== Vitis vinifera VIT_06s0004g00470, Mitochondrial dicarboxylate/tricarboxylate transporter DTC ==

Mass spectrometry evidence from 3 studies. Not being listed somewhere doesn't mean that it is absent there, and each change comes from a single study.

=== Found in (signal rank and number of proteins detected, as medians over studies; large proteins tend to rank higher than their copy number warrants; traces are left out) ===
* berry skin (Vitis vinifera with Vitis berlandieri with Vitis riparia) — #83 of 1000 (1 study)
* leaf — #150 of 2900 (1 study)
* leaf (Vitis vinifera with Grapevine red blotch virus) — #160 of 3000 (1 study)
* berry skin (Vitis vinifera with Vitis labrusca) — #89 of 820 (1 study)
* young leaf — #160 of 2400 (1 study)
* berry mesocarp — #120 of 1400 (1 study)
* young leaf (Vitis vinifera with Grapevine red blotch virus) — #170 of 2400 (1 study)
* berry skin — #120 of 1000 (1 study)
* leaf petiole (Vitis vinifera with Grapevine red blotch virus) — #460 of 4000 (1 study)
* leaf petiole — #560 of 3900 (1 study)